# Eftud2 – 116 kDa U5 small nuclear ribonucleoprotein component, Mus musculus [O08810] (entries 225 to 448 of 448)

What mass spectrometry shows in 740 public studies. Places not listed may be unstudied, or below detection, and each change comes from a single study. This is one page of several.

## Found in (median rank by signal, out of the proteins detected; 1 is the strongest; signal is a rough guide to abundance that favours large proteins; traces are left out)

full-grown oocytes  no. 900 of 3200 (2 studies, 810 to 990)
stomach  no. 1400 of 7700 (3 studies, 1300 to 1400)
cultured microglia  no. 1400 of 7000 (1 study)
dorsal root ganglion  no. 1400 of 7900 (3 studies, 1000 to 1900)
prefrontal cortex  no. 1200 of 5600 (4 studies, 820 to 1400)
cecum  no. 1100 of 4200 (1 study)
mixed forebrain culture  no. 950 of 3300 (1 study)
RAW264.7 cells (Mus musculus with Streptococcus suis)  no. 880 of 2800 (1 study)
late 2-cell embryo  no. 1200 of 5200 (2 studies, 1000 to 1400)
dentate gyrus granule cell layer  no. 1000 of 3700 (1 study)
colon  no. 970 of 3300 (12 studies, middle half 780 to 1300)
cancer-associated fibroblasts  no. 1300 of 5500 (1 study)
hippocampal graft (Homo sapiens with Mus musculus)  no. 1500 of 7600 (1 study)
granulosa cells  no. 960 of 3200 (1 study)
C2C12 myotubes  no. 1100 of 3800 (3 studies, 570 to 2000)
back skin dermis  no. 750 of 1900 (1 study)
intestinal villus  no. 570 of 1000 (1 study)
kidney  no. 1300 of 5200 (23 studies, middle half 940 to 1700)
Hoxb8-derived neutrophils  no. 1100 of 3900 (1 study)
gonadal adipose tissue  no. 1500 of 6400 (1 study)
hippocampal neurons  no. 1600 of 8000 (1 study)
4-cell embryo  no. 1100 of 3600 (2 studies, 1000 to 1200)
RIL-175 cells  no. 810 of 1900 (1 study)
cardiomyocytes  no. 1400 of 5800 (2 studies, 1000 to 1800)
pulmonary artery smooth muscle cells  no. 880 of 2200 (1 study)
small intestine epithelium  no. 1200 of 4200 (2 studies, 870 to 1600)
sciatic nerve  no. 1400 of 5500 (6 studies, 320 to 2400)
peritoneal macrophages  no. 1500 of 6800 (1 study)
calvaria  no. 1300 of 4600 (1 study)
oocytes  no. 1100 of 3600 (5 studies, 33 to 1400)
cecal submucosal edema  no. 860 of 2100 (1 study)
glomerulus  no. 1400 of 5100 (4 studies, 620 to 2200)
forearm bone  no. 1500 of 6400 (1 study)
brown adipose tissue  no. 1300 of 4300 (7 studies, 700 to 1900)
striatum  no. 1500 of 5700 (7 studies, 1300 to 2700)
liver  no. 1400 of 4900 (75 studies, middle half 900 to 1800)
cerebellum  no. 1500 of 5500 (9 studies, middle half 1200 to 1600)
Paneth cells (Mus musculus with Salmonella enterica)  no. 1400 of 4600 (1 study)
Paneth cells  no. 1400 of 4600 (1 study)
colon secretory progenitor cells  no. 710 of 1100 (1 study)
oocytes and preimplantation embryos  no. 1100 of 2600 (1 study)
muscle  no. 1300 of 3500 (2 studies, 800 to 1700)
brain  no. 1500 of 5200 (40 studies, middle half 950 to 1800)
pelvis  no. 1700 of 6100 (1 study)
cardiac endothelial cells  no. 990 of 2100 (1 study)
calvarial osteoblasts  no. 1500 of 4800 (1 study)
intestine  no. 1900 of 7600 (3 studies, 950 to 2400)
2-cell embryo  no. 1000 of 2200 (1 study)
1-cell embryo  no. 1100 of 2500 (1 study)
heart  no. 1500 of 4500 (21 studies, middle half 1200 to 2000)
aortic root  no. 1100 of 2400 (1 study)
3T3-L1 adipocytes  no. 1200 of 3000 (1 study)
femur  no. 1800 of 6200 (1 study)
adipose tissue  no. 1800 of 6500 (1 study)
heart left ventricle  no. 1500 of 4200 (5 studies, 1000 to 2300)
skin  no. 1200 of 2600 (4 studies, 220 to 1600)
Hepa 1-6 cells  no. 1800 of 6100 (2 studies, 1100 to 2400)
cerebral cortex  no. 1600 of 5000 (13 studies, middle half 820 to 1900)
sublingual gland  no. 1400 of 3900 (1 study)
sperm  no. 1600 of 4600 (2 studies, 940 to 2200)
right atrium  no. 1700 of 5500 (2 studies, 1600 to 1800)
submandibular gland  no. 1500 of 3900 (1 study)
trachea  no. 840 of 1300 (1 study)
cochlea  no. 910 of 1500 (1 study)
kidney tubules  no. 1900 of 6100 (2 studies, 1800 to 1900)
left atrium  no. 1800 of 5300 (2 studies, 1700 to 1800)
C2C12 myoblasts  no. 1000 of 1700 (1 study)
tendon  no. 1300 of 3000 (2 studies, 1100 to 1500)
nucleus accumbens  no. 1800 of 5400 (1 study)
gonadal white adipocytes  no. 2100 of 7600 (1 study)
quadriceps muscle  no. 1700 of 4700 (2 studies, 700 to 2700)
kidney (Mus musculus with Mouse kidney parvovirus)  no. 1100 of 2100 (1 study)
hippocampus  no. 1700 of 4400 (35 studies, middle half 1300 to 1900)
epididymal white adipose tissue  no. 1800 of 4800 (3 studies, 1700 to 3100)
hippocampal CA pyramidal cell layer  no. 1600 of 3800 (1 study)
hippocampal slice culture  no. 1100 of 1800 (1 study)
hypothalamus  no. 2100 of 6200 (4 studies, 1200 to 2800)
cortex  no. 1400 of 2900 (2 studies, 1100 to 1800)
right ventricle  no. 1900 of 4900 (3 studies, 390 to 2400)
skeletal muscle  no. 1600 of 3700 (9 studies, middle half 970 to 1900)
cortico-hippocampal neurons  no. 1700 of 3800 (1 study)
dentate gyrus  no. 1900 of 4700 (1 study)
midbrain  no. 2000 of 5100 (1 study)
brainstem  no. 2000 of 5000 (2 studies, 1900 to 2100)
tibialis anterior muscle  no. 1600 of 3000 (1 study)
abscess interface (Mus musculus with Staphylococcus aureus)  no. 1400 of 2200 (1 study)
superior mesenteric artery  no. 1500 of 2400 (1 study)
frontal cortex  no. 2200 of 5400 (2 studies, 1800 to 2500)
GT1-7 cells  no. 1800 of 3700 (1 study)
mast cells  no. 2400 of 6600 (1 study)
aorta  no. 1900 of 4000 (4 studies, 1300 to 2300)
subcutaneous white adipose tissue  no. 2400 of 5900 (2 studies, 1400 to 3300)
left ventricle  no. 2200 of 4900 (4 studies, 400 to 2400)
medial prefrontal cortex  no. 1500 of 2400 (1 study)
peripheral nerve  no. 1800 of 2900 (1 study)
heart infarct border zone  no. 1800 of 2900 (1 study)
soleus muscle  no. 2400 of 4900 (4 studies, 2200 to 3100)
olfactory bulb  no. 2100 of 3600 (3 studies, 810 to 2200)
muscle-tendon junction  no. 2100 of 3400 (1 study)
spinal cord  no. 2200 of 3300 (3 studies, 1900 to 3000)
ventral tegmental area  no. 2300 of 3200 (1 study)

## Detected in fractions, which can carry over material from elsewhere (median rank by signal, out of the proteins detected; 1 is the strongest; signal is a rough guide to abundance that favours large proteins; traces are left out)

liver, pericentric heterochromatin  no. 23 of 2100 (1 study)
brain, nucleus  no. 38 of 3100 (1 study)
liver, nucleus  no. 40 of 2800 (1 study)
brain, pericentric heterochromatin  no. 52 of 2800 (1 study)
embryonic stem cells, nuclear extract  no. 58 of 3200 (2 studies, 47 to 69)
early differentiated embryonic stem cells, chromatin  no. 68 of 4200 (1 study)
C2C12 cells, nucleus  no. 100 of 5800 (1 study)
forebrain excitatory neurons, nucleus  no. 69 of 2100 (1 study)
epiblast stem cells, chromatin  no. 96 of 4000 (1 study)
pachytene/diplotene/diakinesis spermatocytes, chromatin  no. 95 of 2000 (1 study)
embryonic fibroblasts, chromatin gradient fraction 2  no. 92 of 1900 (1 study)
pluripotent stem cells, chromatin  no. 220 of 5600 (1 study)
embryonic stem cells, chromatin  no. 190 of 3400 (6 studies, 75 to 220)
leptotene/zygotene spermatocytes, chromatin  no. 130 of 1700 (1 study)
pancreas, soluble fraction  no. 220 of 4000 (1 study)
retina outer nuclear layer, outer nuclear layer  no. 200 of 3200 (1 study)
embryonic stem cells, nucleus  no. 240 of 4200 (3 studies, 66 to 260)
embryonic stem cells, cytosol  no. 250 of 3300 (1 study)
Melan-A cells, extracellular vesicles  no. 140 of 830 (1 study)
MH-S cells, extracellular vesicles  no. 330 of 4300 (1 study)
splenic dendritic cells, plasma membrane  no. 190 of 1400 (1 study)
neocortex, 80S ribosomes  no. 250 of 2200 (1 study)
E0771 LM2 cells, plasma membrane  no. 360 of 3300 (1 study)
mesothelial cells, membranes  no. 480 of 6000 (1 study)
embryonic fibroblasts, chromatin gradient fraction 4  no. 290 of 1900 (1 study)
embryonic stem cells, mitotic chromosomes  no. 370 of 3100 (1 study)
neocortex, polysomes  no. 320 of 2000 (1 study)
RAW264.7 osteoclast-like cells, extracellular vesicles  no. 180 of 610 (1 study)
Engelbreth-Holm-Swarm sarcoma, extracellular matrix  no. 320 of 1600 (1 study)
J774 macrophages, light membranes  no. 430 of 3100 (1 study)
retina, membranes  no. 520 of 4200 (1 study)
SCLC cells, extracellular vesicles  no. 390 of 2300 (1 study)
T-cell blasts, exosomes  no. 500 of 3500 (1 study)
hepatic stellate cells, membranes  no. 530 of 3900 (1 study)
macrophages, ribosomes  no. 330 of 1400 (1 study)
iKras PDAC cells, OOPS organic phase  no. 460 of 2800 (1 study)
retina photoreceptor segments, photoreceptor segments  no. 500 of 3000 (1 study)
splenic dendritic cells, intracellular compartment  no. 360 of 1500 (1 study)
stem cells, chromatin  no. 620 of 4300 (1 study)
small intestinal epithelial cells, membranes  no. 770 of 6400 (1 study)
liver, nuclear extract  no. 840 of 6500 (1 study)
adipocytes, extracellular vesicles  no. 440 of 1800 (1 study)
spinal cord, insoluble fraction  no. 660 of 3800 (1 study)
bone marrow, cytoplasm  no. 920 of 7300 (1 study)
pancreatic cancer cells, culture medium  no. 570 of 2800 (1 study)
mesothelial cells, cytosol  no. 710 of 4200 (1 study)
cerebral cortex, synaptoneurosomes  no. 1000 of 8600 (1 study)
testis, 80S ribosomes  no. 410 of 1400 (1 study)
iKras PDAC cells, RNA-bound proteins (OOPS interface)  no. 580 of 2600 (1 study)
bone marrow, membranes  no. 1100 of 8500 (1 study)
brain endothelial cells, extracellular vesicles  no. 850 of 4900 (1 study)
cortical cultures, culture medium (Mus musculus with Human alphaherpesvirus 1)  no. 620 of 2600 (1 study)
heart, membranes  no. 860 of 4900 (1 study)
lung, nuclear extract  no. 1100 of 7400 (1 study)
kidney, extracted fraction  no. 610 of 2300 (1 study)
bone marrow-derived dendritic cells, phagosomes  no. 610 of 2300 (1 study)
hepatic stellate cells, cytosol  no. 770 of 3100 (1 study)
cortical cultures, culture medium  no. 690 of 2500 (1 study)
8661 pancreatic cancer cells, culture medium  no. 740 of 2600 (1 study)
bone marrow neutrophils, neutrophil extracellular traps (Mus musculus with SFTS virus)  no. 940 of 4200 (1 study)
brain and spinal cord, myelin  no. 960 of 4400 (1 study)
bone marrow neutrophils, neutrophil extracellular traps  no. 1000 of 4600 (1 study)
T-cell blasts, T-cell immunological synaptosomes  no. 910 of 3300 (1 study)
liver, post-nuclear supernatant  no. 1000 of 3800 (1 study)
brown adipose tissue, mitochondria  no. 1100 of 4300 (1 study)
C2C12 cells, cytoplasm  no. 1400 of 6900 (1 study)
small intestinal epithelial cells, cytosol  no. 1200 of 4900 (1 study)
kidney, nuclear extract  no. 1500 of 7200 (1 study)
gastrocnemius muscle, soluble fraction  no. 1200 of 4300 (1 study)
cortical neuron soma, soma  no. 1500 of 5800 (1 study)
brain microvessels, microvascular fragments  no. 2200 of 9100 (1 study)
striatum, synaptosomes  no. 2200 of 7800 (1 study)

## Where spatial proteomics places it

nucleus  RAW264.7 cells
nucleus, non-chromatin  E14TG2a cells

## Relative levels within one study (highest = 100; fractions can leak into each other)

blastocyst 100, morula 17, 1-cell embryo 6, metaphase II oocytes 6, down to germinal vesicle oocytes 3
intestinal crypt (Paneth cell-enriched) 100, intestinal villus 57, intestinal smooth muscle 19
spleen 100, thymus 99, lung 24
blastocyst 100, morula 61, 8-cell embryo 51, MII oocytes 44, down to late 2-cell embryo 40
liver pericentric heterochromatin 100, liver nucleus 47, brain nucleus 40, brain pericentric heterochromatin 34
microglia 100, BV-2 cells 38, cultured microglia 32
bone marrow 100, large intestine 97, spleen 94, lung 86, down to skeletal muscle 34
paw skin 100, dorsal root ganglion 93, sciatic nerve 50, dorsal spinal cord 40
fractions of neural stem cells: nucleus 100, cytosol 33, whole 28
fractions of 4T1 cells: small extracellular vesicles 100, 2800 g pellet 73, large extracellular vesicles 70, blebbisomes 45, down to motile vesicles 12

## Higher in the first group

trametinib plus nintedanib (7 days) vs untreated [secreted proteins in concentrated culture supernatant of mouse 9091 pancreatic cancer cells]: 1.7× (n=3)
blastocyst vs full-grown oocyte [blastocysts from C57BL/6J female x PWK/PhJ male mice, cultured in vitro from 8-cell embryos vs full-grown oocytes of C57BL/6J female mice]: 3.5× (n=2)
sorafenib vs DMSO [C2C12 mouse myotubes]: 1.6× (n=3)
8 weeks high-fat diet vs 8 weeks regular chow [epididymal visceral white adipose tissue of mice]: 2.1× (n=5)
4 weeks high-fat diet then 4 weeks chow vs 8 weeks regular chow [epididymal visceral white adipose tissue of mice]: 2× (n=5)
unilateral ureteral obstruction vs sham operation [kidney of adult mice]: 26× (n=5)
morula vs 8-cell embryo [mouse oocytes and pre-implantation embryos, zona pellucida removed]: 3.7× (n=2)
24 h 2D culture of primary hepatocytes vs whole liver [primary hepatocytes isolated from liver of adult male C57BL/6NTac mice and 2D-cultured vs liver of adult male C57BL/6NTac mice]: 9.5× (n=8)

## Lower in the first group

obese vs lean mice, ultracentrifugation-isolated AdEVs [adipocyte-derived extracellular vesicles from epididymal white adipose tissue of male C57BL/6J mice, isolated by ultracentrifugation]: 2.3× (n=4)
obese vs lean mice, SEC-isolated AdEVs [adipocyte-derived extracellular vesicles from epididymal white adipose tissue of male C57BL/6J mice, isolated by size-exclusion chromatography]: 2.2× (n=4)
4 weeks vs 1 week of age [brain of C57BL/6J mice]: 1.5× (n=9)
day 4 neutrophils vs day 0 progenitors, control cells [neutrophils differentiated from mouse Hoxb8 cells for 4 days vs mouse Hoxb8 cell-derived progenitors, before differentiation]: 1.6× (n=3)
high-fat diet-induced obesity vs chow-fed control [inguinal white adipose tissue of adult male C57BL/6J mice]: 1.7× (n=5)
4 weeks vs 1 week of age [kidney of C57BL/6J mice]: 1.7× (n=10)
Slc33a1 knockout with empty vector vs Slc33a1 cDNA add-back [Slc33a1 knockout KPK mouse lung cancer cells]: 1.3× (n=3)
IgE and IL-4 vs untreated [cultured primary mouse mast cells]: 1.5× (n=4)
day 21 vs day 7 of osteogenic differentiation [matrix vesicles isolated from extracellular matrix of MC3T3-E1 mouse osteoblast cultures]: 2.4× (n=3)
valinomycin vs vehicle [mouse NIH-3T3 fibroblasts]: 1.8× (n=3)

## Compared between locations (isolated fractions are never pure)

MoVes vs small EVs [extracellular vesicles from mouse 4T1 breast cancer cells]: 7.7× lower (n=3)
MoVes vs large EVs [extracellular vesicles from mouse 4T1 breast cancer cells]: 7.1× lower (n=3)
isolated brain endothelial cells vs full brain tissue [Mus musculus]: 4× higher (n=4)
cerebellum vs frontal cortex [Mus musculus]: 1.6× higher (n=8)
dentate gyrus granule cells vs CA pyramidal cells [Mus musculus]: 2× higher (n=2)
dorsal spinal cord vs dorsal root ganglia [Mus musculus]: 2.2× lower (n=6)
crypt region (Paneth cell-enriched) vs smooth muscle [laser-capture microdissected regions of mouse small intestine]: 5.1× higher (n=3)
kidney vs liver, ZT4 [Mus musculus nuclear extract]: 2.1× lower (n=3)
kidney vs liver, ZT7 [Mus musculus nuclear extract]: 1.6× lower (n=3)
left atrium vs left ventricle [heart tissue of mice]: 1.9× higher (n=3)
lung vs liver, ZT7 [Mus musculus nuclear extract]: 2.2× lower (n=3)
nucleus vs whole cell input [mouse neural stem cells]: 3.6× higher (n=4)
nucleus vs cytosol [mouse neural stem cells]: 2.9× higher (n=4)
outer nuclear layer vs photoreceptor segments, in control mice [Mus musculus]: 2.5× higher (n=6)
right atrium vs right ventricle [heart tissue of mice]: 1.7× higher (n=3)
TIS vs parental cell lysate [Mus musculus T-cell blasts]: 8.6× lower (n=3)
exosomes vs parental cell lysate [Mus musculus T-cell blasts]: 6.2× lower (n=3)
TIS vs parental cell lysate [Mus musculus T-cell blasts]: 3.2× lower (n=3)
tendon vs central muscle [soleus muscle of mice, dissected into parts]: 4× higher (n=4)
tendon vs muscle-tendon junction [soleus muscle of mice, dissected into parts]: 2.1× higher (n=4)

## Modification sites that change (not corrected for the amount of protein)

S19 phosphorylation (O08810): day 3 vs day 1 after plating, Erk1 R84H [mouse NIH3T3 cell clones stably expressing human Erk1]: 3.9× higher (n=3)